## Drosophila melanogaster tum – Rac GTPase-activating protein 1 [A1Z9I5]

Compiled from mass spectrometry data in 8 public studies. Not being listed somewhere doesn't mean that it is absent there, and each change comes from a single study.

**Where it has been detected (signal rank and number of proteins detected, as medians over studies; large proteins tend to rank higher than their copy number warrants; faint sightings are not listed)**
- S2R+ cells — rank 1700 of 4200 (1 study)
- prepupa — rank 3600 of 6900 (1 study)
- larva — rank 3200 of 5000 (1 study)

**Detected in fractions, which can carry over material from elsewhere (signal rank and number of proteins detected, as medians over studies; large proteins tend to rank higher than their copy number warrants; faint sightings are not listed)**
- Kc167 cells, nucleus — rank 240 of 3600 (1 study)
- L2-4 cells, final pellet — rank 410 of 3300 (1 study)
- embryo, nucleus — rank 650 of 3600 (1 study)
- S2 cells, lipid droplets — rank 1100 of 4100 (1 study)

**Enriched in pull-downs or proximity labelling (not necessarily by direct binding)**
- hangover-FLAG anti-FLAG IP vs untagged control anti-FLAG IP [nuclear extracts of Drosophila S2 cells]: 6.1× (n=3)
- hangover-GFP anti-GFP IP vs untagged control anti-GFP IP [nuclear extracts of Drosophila S2 cells]: 32× (n=3)
- SmD3::HA pull-down vs no-tag control [anti-HA pull-downs from wing imaginal discs of third-instar Drosophila melanogaster larvae]: 16× (n=4)